# Ras-related protein Rab-21 (I79_005264) in Cricetulus griseus

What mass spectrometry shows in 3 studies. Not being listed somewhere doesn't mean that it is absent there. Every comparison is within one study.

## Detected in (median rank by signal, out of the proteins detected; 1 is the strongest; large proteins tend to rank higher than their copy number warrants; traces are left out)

CHO-K1GS cells  no. 1600 of 4700 (1 study)
CHO-K1 cells  no. 1800 of 5000 (2 studies, 1600 to 1900)

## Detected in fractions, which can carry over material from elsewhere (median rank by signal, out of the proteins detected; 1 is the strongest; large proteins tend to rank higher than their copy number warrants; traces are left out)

CHO cells, subcellular fractions pooled  no. 1200 of 4600 (1 study)